**FTN_1093 (Uncharacterized protein) in Francisella tularensis**

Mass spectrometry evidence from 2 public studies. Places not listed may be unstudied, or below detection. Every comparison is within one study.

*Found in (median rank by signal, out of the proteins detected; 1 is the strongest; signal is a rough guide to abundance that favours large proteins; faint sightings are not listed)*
- cultured cells	#380 of 1300 (1 study)

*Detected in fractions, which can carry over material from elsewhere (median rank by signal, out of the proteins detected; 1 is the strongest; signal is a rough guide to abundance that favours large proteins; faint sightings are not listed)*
- cultured cells, membranes	#74 of 1100 (1 study)

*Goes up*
- lpxL null mutant vs wild type, both at 21 °C [membrane-enriched fraction of Francisella tularensis subsp. novicida U112 cultures]: 1.5-fold (n=3)